# Uncharacterized protein (FTN_1261), Francisella tularensis [A0Q7C7]

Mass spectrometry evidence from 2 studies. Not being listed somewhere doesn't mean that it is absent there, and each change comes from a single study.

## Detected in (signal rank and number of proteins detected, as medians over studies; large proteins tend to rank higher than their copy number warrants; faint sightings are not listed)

• cultured cells	rank 200 of 1300 (1 study)

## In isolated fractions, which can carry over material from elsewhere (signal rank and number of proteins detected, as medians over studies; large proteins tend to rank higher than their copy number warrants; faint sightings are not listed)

• cultured cells, membranes	rank 62 of 1100 (1 study)

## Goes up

• membrane-enriched fraction of Francisella tularensis subsp. novicida U112 cultures; lpxD1 null mutant vs wild type, both at 18 °C: 2× (n=3)
• membrane-enriched fraction of Francisella tularensis subsp. novicida U112 cultures; lpxD1 null mutant vs wild type, both at 21 °C: 5.2× (n=3)
• membrane-enriched fraction of Francisella tularensis subsp. novicida U112 cultures; lpxD1 null mutant vs wild type, both at 25 °C: 9.9× (n=3)

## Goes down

• membrane-enriched fraction of Francisella tularensis subsp. novicida U112 cultures; lpxL null mutant vs wild type, both at 37 °C: 3.9× (n=3)